## AGA, Aspartylglucosaminidase, Sus scrofa [F1RT17]

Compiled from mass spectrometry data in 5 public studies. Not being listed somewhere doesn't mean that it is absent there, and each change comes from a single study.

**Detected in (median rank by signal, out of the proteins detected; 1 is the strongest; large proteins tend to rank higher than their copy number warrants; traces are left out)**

* sperm — rank 280 of 1800 (1 study)
* sperm — rank 800 of 1700 (1 study)
* lung — rank 2200 of 6100 (1 study)
* liver — rank 3100 of 5600 (1 study)

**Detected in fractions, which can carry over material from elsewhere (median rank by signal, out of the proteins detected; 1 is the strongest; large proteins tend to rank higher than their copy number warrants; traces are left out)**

* blood plasma, depleted of abundant proteins — rank 290 of 1100 (1 study)

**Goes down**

* abdominal sepsis with early APRV vs sham laparotomy, in blood plasma of female Yorkshire pigs depleted of abundant proteins, 36 h into the experiment: 1.6-fold (n=4)